**Asp-Tyr**

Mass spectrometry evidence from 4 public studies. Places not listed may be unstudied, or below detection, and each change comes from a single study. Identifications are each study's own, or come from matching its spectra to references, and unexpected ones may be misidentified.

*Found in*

jejunum lumen (Homo sapiens) | 1 study
urine (Homo sapiens) | 1 study
cecal contents (Mus musculus) | 1 study
cecal contents (Mus musculus with Eggerthella lenta) | 1 study
large intestine contents (Mus musculus) | 1 study
large intestine contents (Mus musculus with Eggerthella lenta) | 1 study
small intestine contents (Mus musculus) | 1 study
small intestine contents (Mus musculus with Eggerthella lenta) | 1 study
small intestine lumen (microbial community with Homo sapiens) | 1 study
stool (microbial community with Homo sapiens) | 1 study